C1q-related factor (C1QL1), Homo sapiens

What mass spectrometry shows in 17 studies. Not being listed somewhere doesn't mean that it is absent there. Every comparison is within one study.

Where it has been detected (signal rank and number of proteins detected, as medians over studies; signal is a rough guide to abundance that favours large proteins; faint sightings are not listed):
aqueous humor | #630 of 1500 (2 studies, 610 to 660)
stem cell-derived islets | #1600 of 4700 (1 study)
pancreatic β-like cell spheroids | #1400 of 2400 (1 study)
iPSC-derived astrocytes (Homo sapiens with JC polyomavirus) | #3400 of 7600 (1 study)
Merkel cell carcinoma xenograft tumor (Homo sapiens with Mus musculus) | #4100 of 11000 (1 study)
A-498 cells | #3600 of 7400 (1 study)
ovarian clear cell carcinoma cells | #3500 of 6100 (1 study)
ARPE-19 cells | #4900 of 8300 (1 study)
COR-L24 cells | #5100 of 8500 (1 study)
NCI-H660 cells | #5500 of 9500 (1 study)

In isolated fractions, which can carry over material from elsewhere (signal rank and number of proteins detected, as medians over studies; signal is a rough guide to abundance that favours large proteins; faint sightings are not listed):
iPSC-derived astrocytes, culture medium | #510 of 3100 (1 study)

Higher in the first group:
human A549 cells; influenza A virus infection (18 h) vs mock: 2.1-fold (n=3)
patient-derived GNS166 glioma stem cells cultured as adherent neural stem cell cultures; 5 µM FRB44 vs untreated: quantified only in FRB44 (n=4)
patient-derived GNS166 glioma stem cells cultured as adherent neural stem cell cultures; 5 µM FRB56 vs untreated: quantified only in FRB56 (n=4)
human iPSC-derived cells carrying doxycycline-inducible NGN2, cultured feeder-free; day 7 of neuronal induction vs undifferentiated iPSCs: quantified only in Day 7 neurons (n=3)
human iPSC-derived cells carrying doxycycline-inducible NGN2, cultured feeder-free; day 14 of neuronal induction vs undifferentiated iPSCs: quantified only in Day 14 neurons (n=3)

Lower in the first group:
differentiated polarized monolayers of human ARPE-19 cells; LPS (24 h) vs untreated: 1.7-fold (n=3)
small extracellular vesicles from the supernatant of human iPSC-derived astrocytes; TNFα and IL-1β stimulation (14 days) vs unstimulated: 2.7-fold (n=5)
conditioned medium of human LX-2 hepatic stellate cell line; TGF-β1 vs untreated: 1.5-fold (n=4)
human U251 glioblastoma cells under continuous temozolomide treatment; temozolomide for 6 days vs untreated: 1.7-fold (n=5)
human U251 glioblastoma cells under continuous temozolomide treatment; temozolomide for 10 days vs untreated: 1.5-fold (n=5)
human U251 glioblastoma cells under continuous temozolomide treatment; temozolomide for 21 days vs untreated: 2.6-fold (n=5)